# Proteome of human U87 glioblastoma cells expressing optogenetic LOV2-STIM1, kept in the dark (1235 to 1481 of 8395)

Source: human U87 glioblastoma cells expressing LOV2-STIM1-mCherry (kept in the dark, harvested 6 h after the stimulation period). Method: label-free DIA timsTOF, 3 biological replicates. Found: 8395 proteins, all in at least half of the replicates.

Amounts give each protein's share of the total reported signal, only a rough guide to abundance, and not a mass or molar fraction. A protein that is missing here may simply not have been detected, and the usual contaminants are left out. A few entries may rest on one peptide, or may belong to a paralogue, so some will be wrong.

MESD (LRP chaperone MESD): 0.017%; BCLAF1 (Bcl-2-associated transcription factor 1): 0.017%; PDP1 ([Pyruvate dehydrogenase [acetyl-transferring]]-phosphatase 1, mitochondrial): 0.017%; ACOT9 (Acyl-coenzyme A thioesterase 9, mitochondrial): 0.017%; CNN2 (Calponin-2): 0.017%; TMCO1 (Calcium load-activated calcium channel): 0.017%; RAB6A (Ras-related protein Rab-6A): 0.017%; SEC61A1 (Protein transport protein Sec61 subunit alpha isoform 1): 0.017%; FAM120A (Constitutive coactivator of PPAR-gamma-like protein 1): 0.017%; PLOD3 (Multifunctional procollagen lysine hydroxylase and glycosyltransferase LH3): 0.017%; PFKM (ATP-dependent 6-phosphofructokinase, muscle type): 0.017%; PSMD3 (26S proteasome non-ATPase regulatory subunit 3): 0.017%; RAB5A (Ras-related protein Rab-5A): 0.017%; YIPF5 (Protein YIPF5): 0.017%; PAF1 (RNA polymerase II-associated factor 1 homolog): 0.017%; PLBD2 (Putative phospholipase B-like 2): 0.017%; RPL19 (Large ribosomal subunit protein eL19): 0.017%; BCAT1 (Branched-chain-amino-acid aminotransferase, cytosolic): 0.017%; PFN2 (Profilin-2): 0.017%; CD151 (CD151 antigen): 0.017%; CSTF2 (Cleavage stimulation factor subunit 2): 0.017%; RAE1 (mRNA export factor RAE1): 0.017%.
DPYSL3 (Dihydropyrimidinase-related protein 3): 0.017%; RHEB (GTP-binding protein Rheb): 0.017%; PDCD11 (Protein RRP5 homolog): 0.017%; RBM15 (RNA-binding protein 15): 0.017%; RPRD1B (Regulation of nuclear pre-mRNA domain-containing protein 1B): 0.017%; COPS5 (COP9 signalosome complex subunit 5): 0.017%; DDX24 (ATP-dependent RNA helicase DDX24): 0.017%; ITGA2 (Integrin alpha-2): 0.017%; ECPAS (Proteasome adapter and scaffold protein ECM29): 0.017%; NDRG1 (Protein NDRG1): 0.017%; TNC (Tenascin): 0.017%; FAHD2A (Oxaloacetate tautomerase FAHD2A, mitochondrial): 0.017%; CELF1 (CUGBP Elav-like family member 1): 0.017%; AHCYL1 (S-adenosylhomocysteine hydrolase-like protein 1): 0.017%; ITGB3 (Integrin beta-3): 0.017%; CTNND1 (Catenin delta-1): 0.017%; UMPS (Uridine 5'-monophosphate synthase): 0.017%; TGFBI (Transforming growth factor-beta-induced protein ig-h3): 0.017%; TGM2 (Protein-glutamine gamma-glutamyltransferase 2): 0.017%; UBAP2L (Ubiquitin-associated protein 2-like): 0.016%; TCERG1 (Transcription elongation regulator 1): 0.016%; NDUFA8 (NADH dehydrogenase [ubiquinone] 1 alpha subcomplex subunit 8): 0.016%.
NAGK (N-acetyl-D-glucosamine kinase): 0.016%; RCC2 (Protein RCC2): 0.016%; SUMF2 (Inactive C-alpha-formylglycine-generating enzyme 2): 0.016%; CAB39 (Calcium-binding protein 39): 0.016%; ATP6V1H (V-type proton ATPase subunit H): 0.016%; COA3 (Cytochrome c oxidase assembly factor 3 homolog, mitochondrial): 0.016%; CPT1A (Carnitine O-palmitoyltransferase 1, liver isoform): 0.016%; GLS (Glutaminase kidney isoform, mitochondrial): 0.016%; OXCT1 (Succinyl-CoA:3-ketoacid coenzyme A transferase 1, mitochondrial): 0.016%; UBE2C (Ubiquitin-conjugating enzyme E2 C): 0.016%; ZNF827 (Zinc finger protein 827): 0.016%; LSM4 (U6 snRNA-associated Sm-like protein LSm4): 0.016%; TOLLIP (Toll-interacting protein): 0.016%; NUMA1 (Nuclear mitotic apparatus protein 1): 0.016%; SRRM1 (Serine/arginine repetitive matrix protein 1): 0.016%; ADK (Adenosine kinase): 0.016%; GFM1 (Elongation factor G, mitochondrial): 0.016%; CTSL (Procathepsin L): 0.016%; ITPR1 (Inositol 1,4,5-trisphosphate-gated calcium channel ITPR1): 0.016%; GMPPB (Mannose-1-phosphate guanylyltransferase catalytic subunit beta): 0.016%; NDUFAF2 (NADH dehydrogenase [ubiquinone] 1 alpha subcomplex assembly factor 2): 0.016%; TBL2 (Transducin beta-like protein 2): 0.016%.
DNAJB1 (DnaJ homolog subfamily B member 1): 0.016%; SMC1A (Structural maintenance of chromosomes protein 1A): 0.016%; NIF3L1 (NIF3-like protein 1): 0.016%; NPLOC4 (Nuclear protein localization protein 4 homolog): 0.016%; RPL35A (Large ribosomal subunit protein eL33): 0.016%; FGF2 (Fibroblast growth factor 2): 0.016%; NMT1 (Glycylpeptide N-tetradecanoyltransferase 1): 0.016%; ATP6V0D1 (V-type proton ATPase subunit d 1): 0.016%; CYP1B1 (Cytochrome P450 1B1): 0.016%; RPS6KA3 (Ribosomal protein S6 kinase alpha-3): 0.016%; CYFIP1 (Cytoplasmic FMR1-interacting protein 1): 0.016%; PSMB6 (Proteasome subunit beta type-6): 0.016%; NOB1 (RNA-binding protein NOB1): 0.016%; EBP (3-beta-hydroxysteroid-Delta(8),Delta(7)-isomerase): 0.016%; FXR2 (RNA-binding protein FXR2): 0.016%; ARL1 (ADP-ribosylation factor-like protein 1): 0.016%; EXOSC7 (Exosome complex component RRP42): 0.016%; VRK1 (Serine/threonine-protein kinase VRK1): 0.016%; PRRC1 (Protein PRRC1): 0.016%; PFDN2 (Prefoldin subunit 2): 0.016%; DAB2 (Disabled homolog 2): 0.016%; CNP (2',3'-cyclic-nucleotide 3'-phosphodiesterase): 0.016%.
RANBP2 (E3 SUMO-protein ligase RanBP2): 0.016%; MRPL9 (Large ribosomal subunit protein bL9m): 0.016%; EIF4E (Eukaryotic translation initiation factor 4E): 0.016%; RPF2 (Ribosome production factor 2 homolog): 0.016%; TRIM25 (E3 ubiquitin/ISG15 ligase TRIM25): 0.016%; FLOT1 (Flotillin-1): 0.016%; MTA2 (Metastasis-associated protein MTA2): 0.016%; PUS1 (Pseudouridylate synthase 1 homolog): 0.016%; TCEA1 (Transcription elongation factor A protein 1): 0.016%; HCFC1 (Host cell factor 1): 0.016%; MSH2 (DNA mismatch repair protein Msh2): 0.016%; CCDC47 (PAT complex subunit CCDC47): 0.016%; NFU1 (NFU1 iron-sulfur cluster scaffold homolog, mitochondrial): 0.016%; LSS (Lanosterol synthase): 0.016%; TMX3 (Protein disulfide-isomerase TMX3): 0.016%; GPAT3 (Glycerol-3-phosphate acyltransferase 3): 0.016%; AARS1 (Alanine--tRNA ligase, cytoplasmic): 0.016%; TP53BP1 (TP53-binding protein 1): 0.016%; PALM2AKAP2 (PALM2-AKAP2 fusion protein): 0.016%; UBXN4 (UBX domain-containing protein 4): 0.016%; ARPC5 (Actin-related protein 2/3 complex subunit 5): 0.016%; EIF3K (Eukaryotic translation initiation factor 3 subunit K): 0.016%.
ECE1 (Endothelin-converting enzyme 1): 0.016%; AK1 (Adenylate kinase isoenzyme 1): 0.016%; TMEM263 (Transmembrane protein 263): 0.016%; TOP2B (DNA topoisomerase 2-beta): 0.015%; DDX56 (Probable ATP-dependent RNA helicase DDX56): 0.015%; TYMS (Thymidylate synthase): 0.015%; TIAL1 (Nucleolysin TIAR): 0.015%; CPSF1 (Cleavage and polyadenylation specificity factor subunit 1): 0.015%; UTP15 (U3 small nucleolar RNA-associated protein 15 homolog): 0.015%; A1BG (Alpha-1B-glycoprotein): 0.015%; NDUFV1 (NADH dehydrogenase [ubiquinone] flavoprotein 1, mitochondrial): 0.015%; CSK (Tyrosine-protein kinase CSK): 0.015%; MTX2 (Metaxin-2): 0.015%; STXBP1 (Syntaxin-binding protein 1): 0.015%; PQBP1 (Polyglutamine-binding protein 1): 0.015%; CYP51A1 (Lanosterol 14-alpha demethylase): 0.015%; COLGALT1 (Procollagen galactosyltransferase 1): 0.015%; XPNPEP1 (Xaa-Pro aminopeptidase 1): 0.015%; SDHA (Succinate dehydrogenase [ubiquinone] flavoprotein subunit, mitochondrial): 0.015%; ABCF3 (ATP-binding cassette sub-family F member 3): 0.015%; MYCL (Protein L-Myc): 0.015%; SUMO1 (Small ubiquitin-related modifier 1): 0.015%.
BAG6 (Large proline-rich protein BAG6): 0.015%; NSA2 (Ribosome biogenesis protein NSA2 homolog): 0.015%; PDAP1 (28 kDa heat- and acid-stable phosphoprotein): 0.015%; GAR1 (H/ACA ribonucleoprotein complex subunit 1): 0.015%; IMP3 (U3 small nucleolar ribonucleoprotein protein IMP3): 0.015%; EMC3 (ER membrane protein complex subunit 3): 0.015%; NPTN (Neuroplastin): 0.015%; WDR77 (Methylosome protein WDR77): 0.015%; RALB (Ras-related protein Ral-B): 0.015%; NDUFB10 (NADH dehydrogenase [ubiquinone] 1 beta subcomplex subunit 10): 0.015%; TRIP12 (E3 ubiquitin-protein ligase TRIP12): 0.015%; ERAP1 (Endoplasmic reticulum aminopeptidase 1): 0.015%; BAG3 (BAG family molecular chaperone regulator 3): 0.015%; PACSIN2 (Protein kinase C and casein kinase substrate in neurons protein 2): 0.015%; GOLGA2 (Golgin subfamily A member 2): 0.015%; GNA13 (Guanine nucleotide-binding protein subunit alpha-13): 0.015%; ARF5 (ADP-ribosylation factor 5): 0.015%; PIGK (GPI-anchor transamidase): 0.015%; MT-ATP6 (ATP synthase F(0) complex subunit a): 0.015%; EIF2A (Eukaryotic translation initiation factor 2A): 0.015%; ECHDC1 (Ethylmalonyl-CoA decarboxylase): 0.015%; SRSF2 (Serine/arginine-rich splicing factor 2): 0.015%.
XRN2 (5'-3' exoribonuclease 2): 0.015%; DNM1 (Dynamin-1): 0.015%; SLC1A5 (Neutral amino acid transporter B(0)): 0.015%; MYADM (Myeloid-associated differentiation marker): 0.015%; SNRPC (U1 small nuclear ribonucleoprotein C): 0.015%; MGLL (Monoglyceride lipase): 0.015%; MEAK7 (MTOR-associated protein MEAK7): 0.015%; PI4K2A (Phosphatidylinositol 4-kinase type 2-alpha): 0.015%; NIN (Ninein): 0.015%; TSG101 (Tumor susceptibility gene 101 protein): 0.015%; NUP155 (Nuclear pore complex protein Nup155): 0.015%; MRPS35 (Small ribosomal subunit protein mS35): 0.015%; PRKAR2A (cAMP-dependent protein kinase type II-alpha regulatory subunit): 0.015%; ERICH6B (Glutamate-rich protein 6B): 0.015%; PDE12 (2',5'-phosphodiesterase 12): 0.015%; ARPC1A (Actin-related protein 2/3 complex subunit 1A): 0.015%; PPP1CB (Serine/threonine-protein phosphatase PP1-beta catalytic subunit): 0.015%; AUP1 (Lipid droplet-regulating VLDL assembly factor AUP1): 0.015%; MRPS7 (Small ribosomal subunit protein uS7m): 0.015%; LYAR (Cell growth-regulating nucleolar protein): 0.015%; SNX2 (Sorting nexin-2): 0.014%; WASHC5 (WASH complex subunit 5): 0.014%.
RRP1 (Ribosomal RNA processing protein 1 homolog A): 0.014%; BPNT2 (Golgi-resident adenosine 3',5'-bisphosphate 3'-phosphatase): 0.014%; SF1 (Splicing factor 1): 0.014%; CSNK1A1 (Casein kinase I isoform alpha): 0.014%; ACAD9 (Complex I assembly factor ACAD9, mitochondrial): 0.014%; MRPS34 (Small ribosomal subunit protein mS34): 0.014%; NIPSNAP1 (Protein NipSnap homolog 1): 0.014%; MRPL19 (Large ribosomal subunit protein bL19m): 0.014%; AGFG1 (Arf-GAP domain and FG repeat-containing protein 1): 0.014%; PLPP3 (Phospholipid phosphatase 3): 0.014%; COL6A2 (Collagen alpha-2(VI) chain): 0.014%; PMPCA (Mitochondrial-processing peptidase subunit alpha): 0.014%; DHCR24 (Delta(24)-sterol reductase): 0.014%; HSPA13 (Heat shock 70 kDa protein 13): 0.014%; CRYBG1 (Beta/gamma crystallin domain-containing protein 1): 0.014%; RMDN1 (Regulator of microtubule dynamics protein 1): 0.014%; FABP5 (Fatty acid-binding protein 5): 0.014%; SH3KBP1 (SH3 domain-containing kinase-binding protein 1): 0.014%; DNAJC9 (DnaJ homolog subfamily C member 9): 0.014%; CLPX (ATP-dependent clpX-like chaperone, mitochondrial): 0.014%; PPP1R18 (Phostensin): 0.014%; TIMM50 (Mitochondrial import inner membrane translocase subunit TIM50): 0.014%.
EXOSC10 (Exosome complex component 10): 0.014%; EIF3H (Eukaryotic translation initiation factor 3 subunit H): 0.014%; HINT2 (Adenosine 5'-monophosphoramidase HINT2): 0.014%; ANP32E (Acidic leucine-rich nuclear phosphoprotein 32 family member E): 0.014%; EXOC6B (Exocyst complex component 6B): 0.014%; PDCD6 (Programmed cell death protein 6): 0.014%; TXNL1 (Thioredoxin-like protein 1): 0.014%; ALDH9A1 (4-trimethylaminobutyraldehyde dehydrogenase): 0.014%; RANBP1 (Ran-specific GTPase-activating protein): 0.014%; EIF5B (Eukaryotic translation initiation factor 5B): 0.014%; MMP2 (72 kDa type IV collagenase): 0.014%; FERMT2 (Fermitin family homolog 2): 0.014%; DENR (Density-regulated protein): 0.014%; PTTG1IP (Pituitary tumor-transforming gene 1 protein-interacting protein): 0.014%; PPAT (Amidophosphoribosyltransferase): 0.014%; TUBB2A (Tubulin beta-2A chain): 0.014%; NEU1 (Sialidase-1): 0.014%; PMPCB (Mitochondrial-processing peptidase subunit beta): 0.014%; DIABLO (Diablo IAP-binding mitochondrial protein): 0.014%; NBN (Nibrin): 0.014%; NSUN2 (RNA cytosine C(5)-methyltransferase NSUN2): 0.014%; LCP1 (Plastin-2): 0.014%.
PPM1G (Protein phosphatase 1G): 0.014%; SNRNP40 (U5 small nuclear ribonucleoprotein 40 kDa protein): 0.014%; COX6B1 (Cytochrome c oxidase subunit 6B1): 0.014%; ATXN10 (Ataxin-10): 0.014%; PELP1 (Proline-, glutamic acid- and leucine-rich protein 1): 0.014%; COX6C (Cytochrome c oxidase subunit 6C): 0.014%; CNOT1 (CCR4-NOT transcription complex subunit 1): 0.014%; LAMC1 (Laminin subunit gamma-1): 0.014%; SPTLC1 (Serine palmitoyltransferase 1): 0.014%; AP3B1 (AP-3 complex subunit beta-1): 0.014%; NDUFA10 (NADH dehydrogenase [ubiquinone] 1 alpha subcomplex subunit 10, mitochondrial): 0.014%; EEF1E1 (Eukaryotic translation elongation factor 1 epsilon-1): 0.014%; RIF1 (Telomere-associated protein RIF1): 0.014%; SLC39A14 (Metal cation symporter ZIP14): 0.014%; NUP88 (Nuclear pore complex protein Nup88): 0.014%; USP7 (Ubiquitin carboxyl-terminal hydrolase 7): 0.014%; UPF1 (Regulator of nonsense transcripts 1): 0.014%; AKR1C3 (Aldo-keto reductase family 1 member C3): 0.014%; CPSF6 (Cleavage and polyadenylation specificity factor subunit 6): 0.014%; GFPT1 (Glutamine--fructose-6-phosphate aminotransferase [isomerizing] 1): 0.014%; ABCF1 (ATP-binding cassette sub-family F member 1): 0.014%; NUP98 (Nuclear pore complex protein Nup98-Nup96): 0.014%.
SNX6 (Sorting nexin-6): 0.014%; TOR1AIP1 (Torsin-1A-interacting protein 1): 0.014%; HSP90AB2P (Putative heat shock protein HSP 90-beta 2): 0.014%, detected in 2 of 3; FAM98B (Protein FAM98B): 0.014%; PTBP2 (Polypyrimidine tract-binding protein 2): 0.014%.